# Sus scrofa EEF1B (Elongation factor 1-beta)

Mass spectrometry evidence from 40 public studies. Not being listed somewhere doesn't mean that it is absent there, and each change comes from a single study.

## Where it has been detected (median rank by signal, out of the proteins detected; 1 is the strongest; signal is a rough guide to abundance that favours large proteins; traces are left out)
  WSL cells	rank 72 of 3300 (2 studies, 32 to 110)
  monocyte-derived macrophages (Sus scrofa with Suid alphaherpesvirus 1)	rank 38 of 200 (1 study)
  IPEC-J2 cells (Sus scrofa with Salmonella enterica)	rank 140 of 2100 (1 study)
  monocyte-derived macrophages	rank 41 of 170 (1 study)
  IPEC-J2 cells	rank 140 of 2000 (1 study)
  muscle satellite cells	rank 170 of 2700 (1 study)
  skeletal muscle	rank 96 of 780 (1 study)
  monocyte-derived macrophages (Sus scrofa with African swine fever virus)	rank 62 of 270 (1 study)
  longissimus dorsi muscle	rank 390 of 5100 (1 study)
  articular cartilage	rank 130 of 520 (1 study)
  adenohypophysis	rank 290 of 2600 (1 study)
  lung	rank 420 of 4600 (1 study)
  jejunum (Sus scrofa domesticus with Porcine epidemic diarrhea virus)	rank 230 of 1300 (1 study)
  cerebral cortex	rank 450 of 4600 (1 study)
  liver	rank 410 of 3700 (2 studies, 180 to 640)
  skeletal muscle (upper arm)	rank 310 of 1600 (1 study)
  mandibular alveolar bone	rank 160 of 400 (1 study)
  maxillary alveolar bone	rank 160 of 430 (1 study)
  peripheral blood mononuclear cells	rank 430 of 2800 (1 study)
  proximal colon	rank 480 of 3500 (1 study)
  fermented sausage (Sus scrofa with Lactococcus lactis)	rank 360 of 1900 (1 study)
  jejunum	rank 300 of 1300 (1 study)
  breast	rank 410 of 2200 (1 study)
  skeletal muscle (thigh)	rank 360 of 1700 (1 study)
  anterior pituitary cells	rank 710 of 6400 (1 study)
  lung upper lobe	rank 480 of 2900 (1 study)
  skeletal muscle	rank 380 of 1800 (4 studies, 340 to 500)
  lung lower lobe	rank 540 of 3200 (1 study)
  granulosa cells	rank 600 of 3700 (2 studies, 220 to 970)
  duodenum	rank 590 of 3500 (1 study)
  cecum	rank 610 of 3500 (1 study)
  caudate nucleus	rank 750 of 5100 (1 study)
  distal colon	rank 600 of 3200 (1 study)
  endometrium	rank 770 of 5100 (1 study)
  left ventricle	rank 800 of 5000 (1 study)
  triceps brachii muscle	rank 380 of 950 (1 study)
  jejunum	rank 730 of 3500 (1 study)
  biceps femoris muscle	rank 370 of 910 (1 study)
  ileum	rank 710 of 3300 (1 study)
  airway leukocytes	rank 610 of 2400 (1 study)
  right atrium	rank 930 of 5200 (1 study)
  left atrium	rank 940 of 5200 (1 study)
  right ventricle	rank 950 of 5000 (1 study)
  vocal fold	rank 540 of 1600 (1 study)
  lung	rank 720 of 2400 (1 study)
  stomach pylorus	rank 910 of 3000 (1 study)
  heart left ventricle	rank 820 of 2400 (2 studies, 820 to 830)
  heart	rank 770 of 2000 (2 studies, 740 to 800)
  pancreas	rank 1400 of 6500 (2 studies, 280 to 2500)
  small intestine submucosa	rank 660 of 1300 (1 study)
  liver	rank 820 of 1500 (1 study)
  artery	rank 1000 of 2100 (1 study)
  heart	rank 840 of 1400 (1 study)
  oocytes	rank 960 of 1700 (1 study)
  stomach fundus	rank 1400 of 2400 (1 study)
  kidney	rank 1700 of 3300 (1 study)
  pituitary gland	rank 2500 of 6400 (1 study)

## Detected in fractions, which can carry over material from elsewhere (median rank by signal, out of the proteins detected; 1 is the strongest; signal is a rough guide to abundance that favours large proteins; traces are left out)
  liver, microsomes	rank 300 of 1600 (1 study)
  artery, decellularized extracellular matrix	rank 640 of 2400 (1 study)